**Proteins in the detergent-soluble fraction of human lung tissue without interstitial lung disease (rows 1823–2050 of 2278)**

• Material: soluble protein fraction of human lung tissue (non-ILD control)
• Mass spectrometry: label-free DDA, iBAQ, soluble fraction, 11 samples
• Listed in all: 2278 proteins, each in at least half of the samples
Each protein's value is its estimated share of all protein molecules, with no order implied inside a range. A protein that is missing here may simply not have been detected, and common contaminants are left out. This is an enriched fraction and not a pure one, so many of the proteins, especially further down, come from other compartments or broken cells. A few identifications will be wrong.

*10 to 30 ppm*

| Gene | Accession | Name | Known location |
| --- | --- | --- | --- |
| DYNC1LI1 | Q9Y6G9 | Cytoplasmic dynein 1 light intermediate chain 1 | cytoplasm and chromosome |
| PLBD2 | Q8NHP8 | Putative phospholipase B-like 2 | lysosome |
| RANBP3 | Q9H6Z4 | Ran-binding protein 3 | cytoplasm and nucleus |

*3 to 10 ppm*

| Gene | Protein id | Protein name | Known location |
| --- | --- | --- | --- |
| ABCA8 | O94911 | ABC-type organic anion transporter ABCA8 | cell membrane and basolateral cell membrane |
| ABCD3 | P28288 | ATP-binding cassette sub-family D member 3 | peroxisome |
| ABCF1 | Q8NE71 | ATP-binding cassette sub-family F member 1 | cytoplasm and nucleus |
| ABI3BP | Q7Z7G0 | Target of Nesh-SH3 | secreted |
| ACADL | P28330 | Long-chain specific acyl-CoA dehydrogenase, mitochondrial | mitochondrion |
| ACOT7 | O00154 | Cytosolic acyl coenzyme A thioester hydrolase | cytoplasm and cytosol |
| ACSF2 | Q96CM8 | Medium-chain acyl-CoA ligase ACSF2, mitochondrial | mitochondrion |
| ACSL3 | O95573 | Fatty acid CoA ligase Acsl3 | mitochondrion and peroxisome |
| ACSL4 | O60488 | Long-chain-fatty-acid--CoA ligase 4 | mitochondrion and peroxisome |
| ACSS1 | Q9NUB1 | Acetyl-coenzyme A synthetase 2-like, mitochondrial | mitochondrion |
| ACTL6A | O96019 | Actin-like protein 6A | nucleus |
| ADGRE5 | P48960 | Adhesion G protein-coupled receptor E5 | cell membrane and secreted |
| ALDH18A1 | P54886 | Delta-1-pyrroline-5-carboxylate synthase | mitochondrion |
| ALDH1L1 | O75891 | Cytosolic 10-formyltetrahydrofolate dehydrogenase | cytoplasm and cytosol |
| ALDH3A1 | P30838 | Aldehyde dehydrogenase, dimeric NADP-preferring | cytoplasm |
| ALDH4A1 | P30038 | Delta-1-pyrroline-5-carboxylate dehydrogenase, mitochondrial | mitochondrion |
| AP1S1 | P61966 | AP-1 complex subunit sigma-1A | Golgi and cytoplasmic vesicle membrane |
| AP3B1 | O00203 | AP-3 complex subunit beta-1 | cytoplasmic vesicle and clathrin-coated vesicle membrane |
| APOBR | Q0VD83 | Apolipoprotein B receptor | cell membrane |
| APOOL | Q6UXV4 | MICOS complex subunit MIC27 | mitochondrion |
| ARHGAP18 | Q8N392 | Rho GTPase-activating protein 18 | cytoplasm |
| ARHGEF2 | Q92974 | Rho guanine nucleotide exchange factor 2 | cytoplasm and cytoskeleton |
| ARL3 | P36405 | ADP-ribosylation factor-like protein 3 | Golgi and cytoplasm |
| ATG7 | O95352 | Ubiquitin-like modifier-activating enzyme ATG7 | cytoplasm and preautophagosomal structure |
| BAG2 | O95816 | BAG family molecular chaperone regulator 2 |  |
| BCL2L13 | Q9BXK5 | Bcl-2-like protein 13 | mitochondrion and nucleus |
| BROX | Q5VW32 | BRO1 domain-containing protein BROX | nucleus |
| C2 | P06681 | Complement C2 | secreted and cell surface |
| C8B | P07358 | Complement component C8 beta chain | secreted and target cell membrane |
| CAMK2G | Q13555 | Calcium/calmodulin-dependent protein kinase type II subunit gamma | sarcoplasmic reticulum membrane |
| CAP2 | P40123 | Adenylyl cyclase-associated protein 2 | cell membrane |
| CARS1 | P49589 | Cysteine--tRNA ligase, cytoplasmic | cytoplasm |
| CD38 | P28907 | ADP-ribosyl cyclase/cyclic ADP-ribose hydrolase 1 | cell surface and membrane |
| CD5L | O43866 | CD5 antigen-like | secreted and cytoplasm |
| CENPE | Q02224 | Centromere-associated protein E | chromosome and centromere |
| CETN2 | P41208 | Centrin-2 | cytoplasm and cytoskeleton |
| CFL2 | Q9Y281 | Cofilin-2 | nucleus and cytoplasm |
| CHIT1 | Q13231 | Chitotriosidase-1 | secreted and lysosome |
| CHMP4B | Q9H444 | Charged multivesicular body protein 4b | cytoplasm and cytosol |
| CLINT1 | Q14677 | Clathrin interactor 1 | cytoplasm and perinuclear region |
| CLPTM1 | O96005 | Putative lipid scramblase CLPTM1 | membrane |
| CNPY2 | Q9Y2B0 | Protein canopy homolog 2 | endoplasmic reticulum |
| COMMD3 | Q9UBI1 | COMM domain-containing protein 3 | cytoplasm and nucleus |
| CORO7 | P57737 | Coronin-7 | Golgi and cytoplasmic vesicle |
| CRLF3 | Q8IUI8 | Cytokine receptor-like factor 3 | cytoplasm |
| CROCC | Q5TZA2 | Rootletin | cytoplasm and cytoskeleton |
| CSNK2A1 | P68400 | Casein kinase II subunit alpha | nucleus |
| CTBS | Q01459 | Di-N-acetylchitobiase | lysosome |
| CTTN | Q14247 | Src substrate cortactin | cytoplasm and cytoskeleton |
| CUL2 | Q13617 | Cullin-2 | nucleus |
| CUL3 | Q13618 | Cullin-3 | nucleus and Golgi |
| CYBC1 | Q9BQA9 | Cytochrome b-245 chaperone 1 | endoplasmic reticulum |
| CYP20A1 | Q6UW02 | Cytochrome P450 20A1 | membrane |
| DAZAP1 | Q96EP5 | DAZ-associated protein 1 | cytoplasm and nucleus |
| DDX19A | Q9NUU7 | ATP-dependent RNA helicase DDX19A | cytoplasm and nucleus |
| DHCR7 | Q9UBM7 | 7-dehydrocholesterol reductase | endoplasmic reticulum |
| DNAJB6 | O75190 | DnaJ homolog subfamily B member 6 | cytoplasm and perinuclear region |
| DSP | P15924 | Desmoplakin | cell junction and desmosome |
| ECHDC3 | Q96DC8 | Enoyl-CoA hydratase domain-containing protein 3, mitochondrial | mitochondrion |
| ELMO1 | Q92556 | Engulfment and cell motility protein 1 | cytoplasm and cell membrane |
| EMC1 | Q8N766 | ER membrane protein complex subunit 1 | endoplasmic reticulum |
| ENPP4 | Q9Y6X5 | Bis(5'-adenosyl)-triphosphatase ENPP4 | cell membrane |
| EPB41L3 | Q9Y2J2 | Band 4.1-like protein 3 | cytoplasm and cytoskeleton |
| EPN1 | Q9Y6I3 | Epsin-1 | cytoplasm and cell membrane |
| EPS15L1 | Q9UBC2 | Epidermal growth factor receptor substrate 15-like 1 | cell membrane and nucleus |
| EXOC4 | Q96A65 | Exocyst complex component 4 | midbody and midbody ring |
| FAF2 | Q96CS3 | FAS-associated factor 2 | cytoplasm and lipid droplet |
| FAM114A1 | Q8IWE2 | Protein NOXP20 | cytoplasm |
| FARSA | Q9Y285 | Phenylalanine--tRNA ligase alpha subunit | cytoplasm |
| FKBP15 | Q5T1M5 | FK506-binding protein 15 | cytoplasm and cell projection |
| FKBP7 | Q9Y680 | Peptidyl-prolyl cis-trans isomerase FKBP7 | endoplasmic reticulum |
| FXR1 | P51114 | RNA-binding protein FXR1 | cytoplasm and cytoplasmic ribonucleoprotein granule |
| GAK | O14976 | Cyclin-G-associated kinase | cytoplasm and perinuclear region |
| GCLM | P48507 | Glutamate--cysteine ligase regulatory subunit |  |
| GMPR | P36959 | GMP reductase 1 |  |
| GMPS | P49915 | GMP synthase [glutamine-hydrolyzing] | cytoplasm and cytosol |
| GNPDA2 | Q8TDQ7 | Glucosamine-6-phosphate deaminase 2 | cytoplasm |
| GUCY1B1 | Q02153 | Guanylate cyclase soluble subunit beta-1 | cytoplasm |
| GYPA | P02724 | Glycophorin-A | cell membrane |
| HACD2 | Q6Y1H2 | Very-long-chain (3R)-3-hydroxyacyl-CoA dehydratase 2 | endoplasmic reticulum |
| HCK | P08631 | Tyrosine-protein kinase HCK | lysosome and membrane |
| HDAC2 | Q92769 | Histone deacetylase 2 | nucleus and cytoplasm |
| HDHD2 | Q9H0R4 | Haloacid dehalogenase-like hydrolase domain-containing protein 2 |  |
| HDLBP | Q00341 | Vigilin | cytoplasm and nucleus |
| HGS | O14964 | Hepatocyte growth factor-regulated tyrosine kinase substrate | cytoplasm and early endosome membrane |
| HLA-E | P13747 | HLA class I histocompatibility antigen, alpha chain E | cell membrane and Golgi |
| HLA-F | P30511 | HLA class I histocompatibility antigen, alpha chain F | cell membrane and early endosome membrane |
| HMGA1 | P17096 | High mobility group protein HMG-I/HMG-Y | nucleus and chromosome |
| HMGCS1 | Q01581 | Hydroxymethylglutaryl-CoA synthase, cytoplasmic | cytoplasm |
| HOOK3 | Q86VS8 | Protein Hook homolog 3 | cytoplasm and cytoskeleton |
| HSPH1 | Q92598 | Heat shock protein 105 kDa | cytoplasm |
| HUWE1 | Q7Z6Z7 | E3 ubiquitin-protein ligase HUWE1 | cytoplasm and nucleus |
| IDO1 | P14902 | Indoleamine 2,3-dioxygenase 1 | cytoplasm and cytosol |
| IFT25 | Q9Y547 | Intraflagellar transport protein 25 homolog | cell projection and cilium |
| IGHV3-49 | A0A0A0MS15 | Immunoglobulin heavy variable 3-49 | secreted and cell membrane |
| ILVBL | A1L0T0 | 2-hydroxyacyl-CoA lyase 2 | endoplasmic reticulum |
| INF2 | Q27J81 | Inverted formin-2 | cytoplasm and perinuclear region |
| IPO7 | O95373 | Importin-7 | cytoplasm and nucleus |
| ITIH3 | Q06033 | Inter-alpha-trypsin inhibitor heavy chain H3 | secreted |
| JAM3 | Q9BX67 | Junctional adhesion molecule C | cell membrane and cell junction |
| KANK3 | Q6NY19 | KN motif and ankyrin repeat domain-containing protein 3 |  |
| KYNU | Q16719 | Kynureninase | cytoplasm and cytosol |
| LAMA3 | Q16787 | Laminin subunit alpha-3 | secreted and extracellular space |
| LAMC2 | Q13753 | Laminin subunit gamma-2 | secreted and extracellular space |
| LANCL2 | Q9NS86 | LanC-like protein 2 | nucleus and cytoplasm |
| LARS1 | Q9P2J5 | Leucine--tRNA ligase, cytoplasmic | cytoplasm |
| LLGL2 | Q6P1M3 | LLGL scribble cell polarity complex component 2 | cytoplasm |
| LNPEP | Q9UIQ6 | Leucyl-cystinyl aminopeptidase | cell membrane and secreted |
| LONP1 | P36776 | Lon protease homolog, mitochondrial | mitochondrion |
| LPCAT2 | Q7L5N7 | Lysophosphatidylcholine acyltransferase 2 | endoplasmic reticulum and Golgi |
| LYN | P07948 | Tyrosine-protein kinase Lyn | cell membrane and nucleus |
| MANF | P55145 | Mesencephalic astrocyte-derived neurotrophic factor | secreted and endoplasmic reticulum |
| MAP1B | P46821 | Microtubule-associated protein 1B | cytoplasm and cytoskeleton |
| MAT2B | Q9NZL9 | Methionine adenosyltransferase 2 subunit beta |  |
| MPP1 | Q00013 | 55 kDa erythrocyte membrane protein | cell membrane and cell projection |
| MT-ND5 | P03915 | NADH-ubiquinone oxidoreductase chain 5 | mitochondrion |
| MYG1 | Q9HB07 | MYG1 exonuclease | nucleus and nucleoplasm |
| MYO1D | O94832 | Unconventional myosin-Id | cytoplasm and perikaryon |
| NAAA | Q02083 | N-acylethanolamine-hydrolyzing acid amidase | lysosome and membrane |
| NCSTN | Q92542 | Nicastrin | membrane and cytoplasmic vesicle membrane |
| NDUFA13 | Q9P0J0 | NADH dehydrogenase [ubiquinone] 1 alpha subcomplex subunit 13 | mitochondrion and nucleus |
| NFKB1 | P19838 | Nuclear factor NF-kappa-B p105 subunit | cytoplasm and nucleus |
| NOL3 | O60936 | Nucleolar protein 3 | nucleus and nucleolus |
| NOP56 | O00567 | Nucleolar protein 56 | nucleus and nucleolus |
| NPL | Q9BXD5 | N-acetylneuraminate lyase | cytoplasm |
| NPLOC4 | Q8TAT6 | Nuclear protein localization protein 4 homolog | cytoplasm and cytosol |
| NPNT | Q6UXI9 | Nephronectin | secreted and extracellular space |
| NT5E | P21589 | 5'-nucleotidase | cell membrane |
| OCIAD2 | Q56VL3 | OCIA domain-containing protein 2 | endosome and mitochondrion |
| OCLN | Q16625 | Occludin | cell membrane and cell junction |
| OLFM4 | Q6UX06 | Olfactomedin-4 | secreted and extracellular space |
| OSBP | P22059 | Oxysterol-binding protein 1 | cytoplasm and cytosol |
| P0DOX3 | P0DOX3 | Immunoglobulin delta heavy chain | secreted and cell membrane |
| PADI2 | Q9Y2J8 | Protein-arginine deiminase type-2 | cytoplasm |
| PARVG | Q9HBI0 | Gamma-parvin | cell junction and focal adhesion |
| PCCB | P05166 | Propionyl-CoA carboxylase beta chain, mitochondrial | mitochondrion |
| PCOLCE | Q15113 | Procollagen C-endopeptidase enhancer 1 | secreted |
| PDLIM2 | Q96JY6 | PDZ and LIM domain protein 2 | cytoplasm and nucleus |
| PLAA | Q9Y263 | Phospholipase A-2-activating protein | nucleus and cytoplasm |
| PLS1 | Q14651 | Plastin-1 | cytoplasm and cell projection |
| PLTP | P55058 | Phospholipid transfer protein | secreted and nucleus |
| PNN | Q9H307 | Pinin | nucleus and cell junction |
| PODN | Q7Z5L7 | Podocan | secreted and extracellular space |
| POGLUT3 | Q7Z4H8 | Protein O-glucosyltransferase 3 | endoplasmic reticulum |
| PPP1CC | P36873 | Serine/threonine-protein phosphatase PP1-gamma catalytic subunit | cytoplasm and nucleus |
| PRKCD | Q05655 | Protein kinase C delta type | cytoplasm and perinuclear region |
| PRMT5 | O14744 | Protein arginine N-methyltransferase 5 | cytoplasm and nucleus |
| PROS1 | P07225 | Vitamin K-dependent protein S | secreted |
| PRPF8 | Q6P2Q9 | Pre-mRNA-processing-splicing factor 8 | nucleus |
| PRPSAP1 | Q14558 | Phosphoribosyl pyrophosphate synthase-associated protein 1 |  |
| PRPSAP2 | O60256 | Phosphoribosyl pyrophosphate synthase-associated protein 2 |  |
| PTER | Q96BW5 | N-acetyltaurine hydrolase | cytoplasm and cytosol |
| PTGS1 | P23219 | Prostaglandin G/H synthase 1 | microsome membrane and endoplasmic reticulum |
| PTK2 | Q05397 | Focal adhesion kinase 1 | cell junction and focal adhesion |
| PTK7 | Q13308 | Inactive tyrosine-protein kinase 7 | membrane and cell junction |
| PTPN11 | Q06124 | Tyrosine-protein phosphatase non-receptor type 11 | cytoplasm and nucleus |
| PXN | P49023 | Paxillin | cytoplasm and cytoskeleton |
| QNG1 | Q5T6V5 | Queuosine 5'-phosphate N-glycosylase/hydrolase |  |
| QSOX1 | O00391 | Sulfhydryl oxidase 1 | Golgi and secreted |
| RAP1GDS1 | P52306 | Rap1 GTPase-GDP dissociation stimulator 1 | cytoplasm and cytosol |
| RBM39 | Q14498 | RNA-binding protein 39 | nucleus |
| RCSD1 | Q6JBY9 | CapZ-interacting protein |  |
| ROCK2 | O75116 | Rho-associated protein kinase 2 | cytoplasm and cell membrane |
| RPRD1B | Q9NQG5 | Regulation of nuclear pre-mRNA domain-containing protein 1B | nucleus |
| RSL1D1 | O76021 | Ribosomal L1 domain-containing protein 1 | nucleus and nucleolus |
| RUFY1 | Q96T51 | RUN and FYVE domain-containing protein 1 | early endosome membrane |
| SAA4 | P35542 | Serum amyloid A-4 protein | secreted |
| SARNP | P82979 | SAP domain-containing ribonucleoprotein | nucleus |
| SCCPDH | Q8NBX0 | Saccharopine dehydrogenase-like oxidoreductase |  |
| SDR16C5 | Q8N3Y7 | Epidermal retinol dehydrogenase 2 | endoplasmic reticulum |
| SEC11C | Q9BY50 | Signal peptidase complex catalytic subunit SEC11C | endoplasmic reticulum |
| SEC23B | Q15437 | Protein transport protein Sec23B | cytoplasmic vesicle and copii-coated vesicle membrane |
| SEC24D | O94855 | Protein transport protein Sec24D | cytoplasmic vesicle and copii-coated vesicle membrane |
| SEH1L | Q96EE3 | Nucleoporin SEH1 | chromosome and centromere |
| SEPTIN6 | Q14141 | Septin-6 | cytoplasm and cytoskeleton |
| SERBP1 | Q8NC51 | SERPINE1 mRNA-binding protein 1 | cytoplasm and nucleus |
| SERPINA7 | P05543 | Thyroxine-binding globulin | secreted |
| SGCE | O43556 | Epsilon-sarcoglycan | cell membrane and sarcolemma |
| SHTN1 | A0MZ66 | Shootin-1 | perikaryon and cell projection |
| SIRPA | P78324 | Tyrosine-protein phosphatase non-receptor type substrate 1 | membrane |
| SLC25A22 | Q9H936 | Mitochondrial glutamate carrier 1 | mitochondrion |
| SLC27A3 | Q5K4L6 | Long-chain fatty acid transport protein 3 | mitochondrion |
| SLC3A2 | P08195 | Amino acid transporter heavy chain SLC3A2 | apical cell membrane and cell membrane |
| SLC44A1 | Q8WWI5 | Choline transporter-like protein 1 | cell membrane and mitochondrion |
| SLC6A4 | P31645 | Sodium-dependent serotonin transporter | cell membrane and endomembrane system |
| SLFN5 | Q08AF3 | Schlafen family member 5 |  |
| SMARCC2 | Q8TAQ2 | SWI/SNF complex subunit SMARCC2 | nucleus |
| SMC3 | Q9UQE7 | Structural maintenance of chromosomes protein 3 | nucleus and chromosome |
| SNX4 | O95219 | Sorting nexin-4 | early endosome membrane |
| SNX9 | Q9Y5X1 | Sorting nexin-9 | cytoplasmic vesicle membrane and cell membrane |
| SORBS1 | Q9BX66 | Sorbin and SH3 domain-containing protein 1 | cell junction and adherens junction |
| SORD | Q00796 | Sorbitol dehydrogenase | mitochondrion and cell projection |
| SPARCL1 | Q14515 | SPARC-like protein 1 | secreted and extracellular space |
| SRP72 | O76094 | Signal recognition particle subunit SRP72 | cytoplasm and endoplasmic reticulum |
| SSRP1 | Q08945 | FACT complex subunit SSRP1 | nucleus and nucleolus |
| STAT5B | P51692 | Signal transducer and activator of transcription 5B | cytoplasm and nucleus |
| STAT6 | P42226 | Signal transducer and activator of transcription 6 | cytoplasm and nucleus |
| STEAP4 | Q687X5 | Metalloreductase STEAP4 | cell membrane and Golgi |
| STXBP1 | P61764 | Syntaxin-binding protein 1 | cytoplasm and cytosol |
| SUGT1 | Q9Y2Z0 | Protein SGT1 homolog | cytoplasm and nucleus |
| SUN1 | O94901 | SUN domain-containing protein 1 | nucleus |
| SUPT16H | Q9Y5B9 | FACT complex subunit SPT16 | nucleus and chromosome |
| THEM6 | Q8WUY1 | Protein THEM6 | secreted |
| THRAP3 | Q9Y2W1 | Thyroid hormone receptor-associated protein 3 | nucleus and nucleoplasm |
| TIMP1 | P01033 | Metalloproteinase inhibitor 1 | secreted |
| TKFC | Q3LXA3 | Triokinase/FMN cyclase |  |
| TM9SF2 | Q99805 | Transmembrane 9 superfamily member 2 | endosome membrane and Golgi |
| TM9SF4 | Q92544 | Transmembrane 9 superfamily member 4 | membrane and Golgi |
| TNKS1BP1 | Q9C0C2 | 182 kDa tankyrase-1-binding protein | nucleus and cytoplasm |
| TOM1L2 | Q6ZVM7 | TOM1-like protein 2 |  |
| TOMM70 | O94826 | Mitochondrial import receptor subunit TOM70 | mitochondrion |
| TP53I3 | Q53FA7 | Quinone oxidoreductase PIG3 |  |
| TPR | P12270 | Nucleoprotein TPR | nucleus and nuclear pore complex |
| TRAP1 | Q12931 | Heat shock protein 75 kDa, mitochondrial | mitochondrion |
| TRIM25 | Q14258 | E3 ubiquitin/ISG15 ligase TRIM25 | cytoplasm and stress granule |
| TRIP6 | Q15654 | Thyroid receptor-interacting protein 6 | cytoplasm and cytoskeleton |
| TSG101 | Q99816 | Tumor susceptibility gene 101 protein | cytoplasm and early endosome membrane |
| TTLL12 | Q14166 | Tubulin--tyrosine ligase-like protein 12 | cytoplasm and midbody |
| UNC93B1 | Q9H1C4 | Protein unc-93 homolog B1 | endoplasmic reticulum and endosome |
| UPF1 | Q92900 | Regulator of nonsense transcripts 1 | cytoplasm and p-body |
| USP7 | Q93009 | Ubiquitin carboxyl-terminal hydrolase 7 | nucleus and cytoplasm |
| VPS26C | O14972 | Vacuolar protein sorting-associated protein 26C | endosome |
| VPS45 | Q9NRW7 | Vacuolar protein sorting-associated protein 45 | Golgi and endosome membrane |
| VWA5A | O00534 | von Willebrand factor A domain-containing protein 5A |  |
| YES1 | P07947 | Tyrosine-protein kinase Yes | cell membrane and cytoplasm |